Title: Cytochrome B5 isoform D (CYTB5-D) in Arabidopsis thaliana

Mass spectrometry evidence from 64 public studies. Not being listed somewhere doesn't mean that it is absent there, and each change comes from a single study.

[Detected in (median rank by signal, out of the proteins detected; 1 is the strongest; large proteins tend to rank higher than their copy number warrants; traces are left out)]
  seed — rank 770 of 7800 (1 study)
  whole plant — rank 700 of 4600 (5 studies, 400 to 1800)
  cell suspension culture — rank 850 of 4800 (1 study)
  leaf — rank 700 of 2500 (11 studies, middle half 610 to 900)
  cultured cells — rank 870 of 3500 (3 studies, 340 to 1400)
  root — rank 1000 of 4800 (7 studies, 290 to 3700)
  seedling — rank 1000 of 4000 (19 studies, middle half 880 to 1400)
  shoot — rank 990 of 3700 (5 studies, 300 to 1700)
  leaf trichomes — rank 580 of 940 (1 study)
  mature pollen — rank 1200 of 3700 (1 study)
  leaf epidermis (Arabidopsis thaliana with Fusarium graminearum) — rank 1200 of 3600 (1 study)
  dry seed — rank 1100 of 2800 (1 study)
  leaf epidermis — rank 1500 of 3700 (1 study)
  embryo — rank 1300 of 1900 (1 study)
  rosette — rank 2400 of 4600 (2 studies, 2000 to 2800)

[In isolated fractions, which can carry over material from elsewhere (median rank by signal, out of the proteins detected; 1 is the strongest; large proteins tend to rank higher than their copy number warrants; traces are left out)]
  chloroplasts — rank 160 of 3700 (1 study)
  hypocotyl, membranes — rank 81 of 910 (1 study)
  root, plasma membrane — rank 320 of 4800 (1 study)
  inflorescence, nuclei-enriched extract — rank 530 of 3200 (1 study)
  leaf, membranes — rank 440 of 2000 (2 studies, 400 to 480)
  shoot, thylakoids — rank 650 of 2600 (1 study)
  leaf apoplast, apoplastic fluid (Arabidopsis thaliana with Albugo candida) — rank 580 of 2000 (1 study)
  seed, polysomes — rank 1100 of 5300 (1 study)
  seed, monosomes — rank 1600 of 6300 (1 study)

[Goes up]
  lincomycin vs untreated, in Col-0 [6-day-old Arabidopsis thaliana Col-0 seedlings]: 1.7x (n=3)
  nitrogen starvation vs control with nitrogen [Arabidopsis thaliana Col-0 plants]: 1.7x (n=4)
  nitrogen starvation vs control with nitrogen, in atg5 knockout [Arabidopsis thaliana plants]: 2.1x (n=4)
  nitrogen starvation vs control with nitrogen, in atg7 knockout [Arabidopsis thaliana plants]: 2.2x (n=4)
  nitrogen starvation vs control with nitrogen, in atg8 nine-gene mutant [Arabidopsis thaliana plants]: 2.1x (n=4)

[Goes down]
  simultaneous copper and iron deficiency vs control [rosette leaves of hydroponically grown Arabidopsis thaliana Col-0 plants]: 1.5x (n=4)
  imbibed (48 h) vs after-ripened seeds, monosomal fraction [seeds of Arabidopsis thaliana accession Cvi-0]: 2.4x (n=3)
  Cvi-0 vs Col-0, imbibed seeds, polysomal fraction [seeds of Arabidopsis thaliana accession Cvi-0 vs seeds of Arabidopsis thaliana accession Col-0]: 2.8x (n=3)
  24 h white light vs 0 h (etiolated) [whole seedlings of Arabidopsis thaliana Col-0 grown 3 days in the dark]: 1.6x (n=3)
  48 h white light vs 0 h (etiolated) [whole seedlings of Arabidopsis thaliana Col-0 grown 3 days in the dark]: 1.8x (n=3)
  72 h white light vs 0 h (etiolated) [whole seedlings of Arabidopsis thaliana Col-0 grown 3 days in the dark]: 2x (n=3)
  96 h white light vs 0 h (etiolated) [whole seedlings of Arabidopsis thaliana Col-0 grown 3 days in the dark]: 1.8x (n=3)

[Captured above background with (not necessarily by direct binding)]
  CASP1-TurboID vs cytosolic TurboID [streptavidin pull-downs from roots of Arabidopsis thaliana seedlings fed biotin]: 13x (n=3)
  CASP1-TurboID vs plasma membrane TurboID (SYP122) [streptavidin pull-downs from roots of Arabidopsis thaliana seedlings fed biotin]: 63x (n=3)
  PNET1-TurboID pull-down vs wild type [streptavidin pull-downs of biotinylated proteins from 4-day-old Arabidopsis thaliana seedlings]: quantified only in PNET1-TurboID (n=2)
  SWP73B-YFP pull-down vs YFP-only control [anti-GFP pull-downs from three-week-old Arabidopsis thaliana plants]: 2.9x (n=6)